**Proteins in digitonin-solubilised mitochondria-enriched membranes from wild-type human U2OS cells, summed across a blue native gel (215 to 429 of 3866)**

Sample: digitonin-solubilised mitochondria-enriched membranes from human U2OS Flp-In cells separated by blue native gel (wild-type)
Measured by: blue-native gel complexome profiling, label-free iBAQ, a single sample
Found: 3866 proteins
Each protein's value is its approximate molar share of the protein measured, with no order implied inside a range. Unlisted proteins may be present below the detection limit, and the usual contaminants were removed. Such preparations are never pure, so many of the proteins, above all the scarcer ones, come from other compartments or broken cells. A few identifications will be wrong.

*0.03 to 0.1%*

| gene name | protein | annotated in |
| --- | --- | --- |
| ABHD10 | Palmitoyl-protein thioesterase ABHD10, mitochondrial | mitochondrion |
| ACAA2 | 3-ketoacyl-CoA thiolase, mitochondrial | mitochondrion |
| ACAT1 | Acetyl-CoA acetyltransferase, mitochondrial | mitochondrion |
| ACTN1 | Alpha-actinin-1 | cytoplasm and cytoskeleton |
| ACTN4 | Alpha-actinin-4 | nucleus and cytoplasm |
| AHCY | Adenosylhomocysteinase | cytoplasm and melanosome |
| AHNAK | Neuroblast differentiation-associated protein AHNAK | nucleus |
| AK2 | Adenylate kinase 2, mitochondrial | mitochondrion |
| AK3 | GTP:AMP phosphotransferase AK3, mitochondrial | mitochondrion |
| AK4 | Adenylate kinase 4, mitochondrial | mitochondrion |
| ANP32A | Acidic leucine-rich nuclear phosphoprotein 32 family member A | nucleus and cytoplasm |
| ANXA5 | Annexin A5 |  |
| ANXA6 | Annexin A6 | cytoplasm and melanosome |
| APMAP | Adipocyte plasma membrane-associated protein | membrane |
| ARF4 | ADP-ribosylation factor 4 | Golgi and membrane |
| ATL3 | Atlastin-3 | endoplasmic reticulum |
| ATP5PF | ATP synthase peripheral stalk subunit F6, mitochondrial | mitochondrion |
| BCS1L | Mitochondrial chaperone BCS1 | mitochondrion |
| BSG | Basigin | melanosome and cell membrane |
| CAT | Catalase | peroxisome |
| CCT5 | T-complex protein 1 subunit epsilon | cytoplasm and cytoskeleton |
| CDC42 | Cell division control protein 42 homolog | cell membrane and cytoplasm |
| CISD1 | CDGSH iron-sulfur domain-containing protein 1 | mitochondrion |
| CLIC1 | Chloride intracellular channel protein 1 | nucleus and cytoplasm |
| CLTC | Clathrin heavy chain 1 | cytoplasmic vesicle membrane and membrane |
| COA3 | Cytochrome c oxidase assembly factor 3 homolog, mitochondrial | mitochondrion |
| COX5A | Cytochrome c oxidase subunit 5A, mitochondrial | mitochondrion |
| COX7A2L | Cytochrome c oxidase subunit 7A2-like, mitochondrial | mitochondrion |
| CYB5R3 | NADH-cytochrome b5 reductase 3 | endoplasmic reticulum and mitochondrion |
| DAP3 | Small ribosomal subunit protein mS29 | mitochondrion |
| DLAT | Dihydrolipoyllysine-residue acetyltransferase component of pyruvate dehydrogenase complex, mitochondrial | mitochondrion |
| ECI1 | Enoyl-CoA delta isomerase 1, mitochondrial | mitochondrion |
| ERLIN2 | Erlin-2 | endoplasmic reticulum |
| ERP29 | Endoplasmic reticulum resident protein 29 | endoplasmic reticulum and melanosome |
| ESYT1 | Extended synaptotagmin-1 | endoplasmic reticulum and cell membrane |
| EZR | Ezrin | apical cell membrane and cell projection |
| FABP5 | Fatty acid-binding protein 5 | cytoplasm and nucleus |
| FKBP2 | Peptidyl-prolyl cis-trans isomerase FKBP2 | endoplasmic reticulum |
| FKBP3 | Peptidyl-prolyl cis-trans isomerase FKBP3 | nucleus |
| FKBP4 | Peptidyl-prolyl cis-trans isomerase FKBP4 | cytoplasm and cytosol |
| FSCN1 | Fascin | cytoplasm and cytosol |
| GLRX5 | Glutaredoxin-related protein 5, mitochondrial | mitochondrion |
| GLUD1 | Glutamate dehydrogenase 1, mitochondrial | mitochondrion and endoplasmic reticulum |
| GNAI3 | Guanine nucleotide-binding protein G(i) subunit alpha-3 | cytoplasm and cell membrane |
| GNG12 | Guanine nucleotide-binding protein G(I)/G(S)/G(O) subunit gamma-12 | cell membrane |
| GPD2 | Glycerol-3-phosphate dehydrogenase, mitochondrial | mitochondrion |
| GRHPR | Glyoxylate reductase/hydroxypyruvate reductase |  |
| GRSF1 | G-rich sequence factor 1 | mitochondrion and cytoplasm |
| H2AC20/H2AC18 | Histone H2A type 2-C | nucleus and chromosome |
| H4C1 | Histone H4 | nucleus and chromosome |
| HACD3 | Very-long-chain (3R)-3-hydroxyacyl-CoA dehydratase 3 | endoplasmic reticulum |
| HIBADH | 3-hydroxyisobutyrate dehydrogenase, mitochondrial | mitochondrion |
| HINT2 | Adenosine 5'-monophosphoramidase HINT2 | mitochondrion |
| HM13 | Signal peptide peptidase | endoplasmic reticulum and membrane |
| HMGB2 | High mobility group protein B2 | nucleus and chromosome |
| HNRNPA1/HNRNPA1L2 | Heterogeneous nuclear ribonucleoprotein A1 | nucleus and cytoplasm |
| HNRNPA2B1 | Heterogeneous nuclear ribonucleoproteins A2/B1 | nucleus and nucleoplasm |
| HNRNPD | Heterogeneous nuclear ribonucleoprotein D0 | nucleus and cytoplasm |
| HNRNPF | Heterogeneous nuclear ribonucleoprotein F | nucleus and nucleoplasm |
| HSD17B4 | Peroxisomal multifunctional enzyme type 2 | peroxisome |
| HSPA4 | Heat shock 70 kDa protein 4 | cytoplasm |
| IARS2 | Isoleucine--tRNA ligase, mitochondrial | mitochondrion |
| IDH3A | Isocitrate dehydrogenase [NAD] subunit alpha, mitochondrial | mitochondrion |
| IDH3B | Isocitrate dehydrogenase [NAD] subunit beta, mitochondrial | mitochondrion |
| IMMT | MICOS complex subunit MIC60 | mitochondrion |
| IMPDH2 | Inosine-5'-monophosphate dehydrogenase 2 | cytoplasm and nucleus |
| ITGB1 | Integrin beta-1 | cell membrane and cell projection |
| IVD | Isovaleryl-CoA dehydrogenase, mitochondrial | mitochondrion |
| KGD4 | Alpha-ketoglutarate dehydrogenase component 4 | mitochondrion |
| KTN1 | Kinectin | endoplasmic reticulum |
| LONP1 | Lon protease homolog, mitochondrial | mitochondrion |
| LRRC59 | Leucine-rich repeat-containing protein 59 | microsome membrane and endoplasmic reticulum |
| MAGEA4 | Melanoma-associated antigen 4 |  |
| MDH1 | Malate dehydrogenase, cytoplasmic | cytoplasm and cytosol |
| ME2 | NAD-dependent malic enzyme, mitochondrial | mitochondrion |
| MESD | LRP chaperone MESD | endoplasmic reticulum |
| MRPL1 | Large ribosomal subunit protein uL1m | mitochondrion |
| MRPL15 | Large ribosomal subunit protein uL15m | mitochondrion |
| MRPL22 | Large ribosomal subunit protein uL22m | mitochondrion |
| MRPL27 | Large ribosomal subunit protein bL27m | mitochondrion |
| MRPL28 | Large ribosomal subunit protein bL28m | mitochondrion |
| MRPL41 | Large ribosomal subunit protein mL41 | mitochondrion |
| MRPL43 | Large ribosomal subunit protein mL43 | mitochondrion |
| MRPL44 | Large ribosomal subunit protein mL44 | mitochondrion |
| MRPL49 | Large ribosomal subunit protein mL49 | mitochondrion |
| MRPL50 | Large ribosomal subunit protein mL50 | mitochondrion |
| MRPL58 | Large ribosomal subunit protein mL62 | mitochondrion |
| MRPS18B | Small ribosomal subunit protein mS40 | mitochondrion |
| MRPS22 | Small ribosomal subunit protein mS22 | mitochondrion |
| MRPS23 | Small ribosomal subunit protein mS23 | mitochondrion |
| MRPS25 | Small ribosomal subunit protein mS25 | mitochondrion |
| MRPS26 | Small ribosomal subunit protein mS26 | mitochondrion |
| MRPS27 | Small ribosomal subunit protein mS27 | cytoplasm and mitochondrion |
| MRPS34 | Small ribosomal subunit protein mS34 | mitochondrion |
| MRPS7 | Small ribosomal subunit protein uS7m | mitochondrion |
| MT-ATP8 | ATP synthase F(0) complex subunit 8 | mitochondrion |
| MYL6 | Myosin light polypeptide 6 |  |
| NACA | Nascent polypeptide-associated complex subunit alpha | cytoplasm and nucleus |
| NAP1L1 | Nucleosome assembly protein 1-like 1 | nucleus and melanosome |
| NCL | Nucleolin | nucleus and nucleolus |
| NDUFA10 | NADH dehydrogenase [ubiquinone] 1 alpha subcomplex subunit 10, mitochondrial | mitochondrion |
| NDUFA11 | NADH dehydrogenase [ubiquinone] 1 alpha subcomplex subunit 11 | mitochondrion |
| NDUFA12 | NADH dehydrogenase [ubiquinone] 1 alpha subcomplex subunit 12 | mitochondrion |
| NDUFA2 | NADH dehydrogenase [ubiquinone] 1 alpha subcomplex subunit 2 | mitochondrion |
| NDUFA7 | NADH dehydrogenase [ubiquinone] 1 alpha subcomplex subunit 7 | mitochondrion |
| NDUFA8 | NADH dehydrogenase [ubiquinone] 1 alpha subcomplex subunit 8 | mitochondrion |
| NDUFA9 | NADH dehydrogenase [ubiquinone] 1 alpha subcomplex subunit 9, mitochondrial | mitochondrion |
| NDUFB1 | NADH dehydrogenase [ubiquinone] 1 beta subcomplex subunit 1 | mitochondrion |
| NDUFB10 | NADH dehydrogenase [ubiquinone] 1 beta subcomplex subunit 10 | mitochondrion |
| NDUFB11 | NADH dehydrogenase [ubiquinone] 1 beta subcomplex subunit 11, mitochondrial | mitochondrion |
| NDUFB3 | NADH dehydrogenase [ubiquinone] 1 beta subcomplex subunit 3 | mitochondrion |
| NDUFB5 | NADH dehydrogenase [ubiquinone] 1 beta subcomplex subunit 5, mitochondrial | mitochondrion |
| NDUFC2/NDUFC2-KCTD14 | NADH dehydrogenase [ubiquinone] 1 subunit C2 | mitochondrion |
| NDUFS2 | NADH dehydrogenase [ubiquinone] iron-sulfur protein 2, mitochondrial | mitochondrion |
| NDUFS3 | NADH dehydrogenase [ubiquinone] iron-sulfur protein 3, mitochondrial | mitochondrion |
| NDUFS4 | NADH dehydrogenase [ubiquinone] iron-sulfur protein 4, mitochondrial | mitochondrion |
| NDUFS6 | NADH dehydrogenase [ubiquinone] iron-sulfur protein 6, mitochondrial | mitochondrion |
| NDUFV1 | NADH dehydrogenase [ubiquinone] flavoprotein 1, mitochondrial | mitochondrion |
| NDUFV2 | NADH dehydrogenase [ubiquinone] flavoprotein 2, mitochondrial | mitochondrion |
| NME1 | Nucleoside diphosphate kinase A | cytoplasm and nucleus |
| NNT | NAD(P) transhydrogenase, mitochondrial | mitochondrion |
| NRAS | GTPase NRas | cell membrane and Golgi |
| OCIAD1 | OCIA domain-containing protein 1 | endosome |
| OGDH | 2-oxoglutarate dehydrogenase complex component E1 | mitochondrion and nucleus |
| OXCT1 | Succinyl-CoA:3-ketoacid coenzyme A transferase 1, mitochondrial | mitochondrion |
| PCBP1 | Poly(rC)-binding protein 1 | nucleus and cytoplasm |
| PDHB | Pyruvate dehydrogenase E1 component subunit beta, mitochondrial | mitochondrion |
| PFN1 | Profilin-1 | cytoplasm and cytoskeleton |
| PGAM5 | Serine/threonine-protein phosphatase PGAM5, mitochondrial | mitochondrion |
| PGK1 | Phosphoglycerate kinase 1 | cytoplasm and cytosol |
| PMPCA | Mitochondrial-processing peptidase subunit alpha | mitochondrion |
| PMPCB | Mitochondrial-processing peptidase subunit beta | mitochondrion |
| PNPT1 | Polyribonucleotide nucleotidyltransferase 1, mitochondrial | cytoplasm and mitochondrion |
| PPT1 | Palmitoyl-protein thioesterase 1 | lysosome and secreted |
| PRDX6 | Peroxiredoxin-6 | cytoplasm and lysosome |
| PRKCSH | Glucosidase 2 subunit beta | endoplasmic reticulum |
| PSMA1 | Proteasome subunit alpha type-1 | cytoplasm and nucleus |
| PSMA5 | Proteasome subunit alpha type-5 | cytoplasm and nucleus |
| PSMA6 | Proteasome subunit alpha type-6 | cytoplasm and nucleus |
| PSMA7 | Proteasome subunit alpha type-7 | cytoplasm and nucleus |
| PSMB1 | Proteasome subunit beta type-1 | cytoplasm and nucleus |
| PSMB5 | Proteasome subunit beta type-5 | cytoplasm and nucleus |
| PSMB6 | Proteasome subunit beta type-6 | cytoplasm and nucleus |
| PTGES3 | Prostaglandin E synthase 3 | cytoplasm |
| RAB10 | Ras-related protein Rab-10 | cytoplasmic vesicle membrane and Golgi |
| RAB2A | Ras-related protein Rab-2A | endoplasmic reticulum and melanosome |
| RAB6A | Ras-related protein Rab-6A | Golgi and cytoplasmic vesicle |
| RAP1B/RAP1BL | Ras-related protein Rap-1b | cell membrane and cytoplasm |
| RCN1 | Reticulocalbin-1 | endoplasmic reticulum |
| RPL10A | Large ribosomal subunit protein uL1 | cytoplasm |
| RPL11 | Large ribosomal subunit protein uL5 | nucleus and nucleolus |
| RPL13 | Large ribosomal subunit protein eL13 | cytoplasm |
| RPL13A/RPL13AP3 | Large ribosomal subunit protein uL13 | cytoplasm |
| RPL14 | Large ribosomal subunit protein eL14 | cytoplasm |
| RPL17 | Large ribosomal subunit protein uL22 | cytoplasm |
| RPL21 | Large ribosomal subunit protein eL21 | cytoplasm and cytosol |
| RPL23A | Large ribosomal subunit protein uL23 | cytoplasm and nucleus |
| RPL27A | Large ribosomal subunit protein uL15 | cytoplasm |
| RPL30 | Large ribosomal subunit protein eL30 | cytoplasm |
| RPL31 | Large ribosomal subunit protein eL31 | cytoplasm |
| RPL36 | Large ribosomal subunit protein eL36 | cytoplasm and cytosol |
| RPL4 | Large ribosomal subunit protein uL4 | cytoplasm |
| RPL8 | Large ribosomal subunit protein uL2 | cytoplasm |
| RPL9 | Large ribosomal subunit protein uL6 | cytoplasm |
| RPS10 | Small ribosomal subunit protein eS10 | cytoplasm and nucleus |
| RPS11 | Small ribosomal subunit protein uS17 | cytoplasm and nucleus |
| RPS13 | Small ribosomal subunit protein uS15 | cytoplasm and nucleus |
| RPS15A | Small ribosomal subunit protein uS8 | cytoplasm and nucleus |
| RPS16 | Small ribosomal subunit protein uS9 | cytoplasm and nucleus |
| RPS17 | Small ribosomal subunit protein eS17 | cytoplasm and nucleus |
| RPS2 | Small ribosomal subunit protein uS5 | cytoplasm and nucleus |
| RPS25 | Small ribosomal subunit protein eS25 | cytoplasm |
| RPS26/RPS26P11 | Small ribosomal subunit protein eS26 | cytoplasm and cytosol |
| RPS28 | Small ribosomal subunit protein eS28 | cytoplasm and cytosol |
| RPS3A | Small ribosomal subunit protein eS1 | cytoplasm and nucleus |
| RPS4X | Small ribosomal subunit protein eS4, X isoform | cytoplasm and nucleus |
| RPS5 | Small ribosomal subunit protein uS7 | cytoplasm and nucleus |
| RPS7 | Small ribosomal subunit protein eS7 | cytoplasm and cytoskeleton |
| RPSA | Small ribosomal subunit protein uS2 | cell membrane and cytoplasm |
| S100A11 | Protein S100-A11 | cytoplasm and nucleus |
| SCP2 | Sterol carrier protein 2 | peroxisome and cytoplasm |
| SDHB | Succinate dehydrogenase [ubiquinone] iron-sulfur subunit, mitochondrial | mitochondrion |
| SEC22B | Vesicle-trafficking protein SEC22b | endoplasmic reticulum and Golgi |
| SEC61A1 | Protein transport protein Sec61 subunit alpha isoform 1 | endoplasmic reticulum |
| SEC61B | Protein transport protein Sec61 subunit beta | endoplasmic reticulum |
| SEPTIN2 | Septin-2 | cytoplasm and cytoskeleton |
| SEPTIN7 | Septin-7 | cytoplasm and chromosome |
| SET/SETSIP | Protein SET | cytoplasm and cytosol |
| SFN | 14-3-3 protein sigma | cytoplasm and nucleus |
| SFXN3 | Sideroflexin-3 | mitochondrion |
| SLC16A1 | Monocarboxylate transporter 1 | cell membrane and basolateral cell membrane |
| SLC7A5 | Large neutral amino acids transporter small subunit 1 | apical cell membrane and cell membrane |
| SNRPD1 | Small nuclear ribonucleoprotein Sm D1 | cytoplasm and cytosol |
| SSR4 | Translocon-associated protein subunit delta | endoplasmic reticulum |
| STIP1 | Stress-induced-phosphoprotein 1 | cytoplasm and nucleus |
| STT3A | Dolichyl-diphosphooligosaccharide--protein glycosyltransferase subunit STT3A | endoplasmic reticulum |
| SUB1 | Activated RNA polymerase II transcriptional coactivator p15 | nucleus |
| SUCLG1 | Succinate--CoA ligase [ADP/GDP-forming] subunit alpha, mitochondrial | mitochondrion |
| SUCLG2 | Succinate--CoA ligase [GDP-forming] subunit beta, mitochondrial | mitochondrion |
| SURF4 | Surfeit locus protein 4 | endoplasmic reticulum and Golgi |
| SYNJ2BP | Synaptojanin-2-binding protein | mitochondrion |
| TFRC | Transferrin receptor protein 1 | cell membrane and melanosome |
| TIMM50 | Mitochondrial import inner membrane translocase subunit TIM50 | mitochondrion and nucleus |
| TMED10 | Transmembrane emp24 domain-containing protein 10 | endoplasmic reticulum and Golgi |
| TMED7 | Transmembrane emp24 domain-containing protein 7 | endoplasmic reticulum and Golgi |
| TMED9 | Transmembrane emp24 domain-containing protein 9 | endoplasmic reticulum and Golgi |
| TMEM14C | Transmembrane protein 14C | mitochondrion |
| TOMM70 | Mitochondrial import receptor subunit TOM70 | mitochondrion |
| UBE2D3/UBE2D2 | Ubiquitin-conjugating enzyme E2 D3 | cell membrane and endosome membrane |
| VAT1 | Synaptic vesicle membrane protein VAT-1 homolog | cytoplasm and mitochondrion |
| VCP | Transitional endoplasmic reticulum ATPase | cytoplasm and cytosol |
| XRCC5 | X-ray repair cross-complementing protein 5 | nucleus and nucleolus |
| XRCC6 | X-ray repair cross-complementing protein 6 | nucleus and chromosome |
| YBX1 | Y-box-binding protein 1 | cytoplasm and nucleus |
| YWHAG | 14-3-3 protein gamma | cytoplasm and cytosol |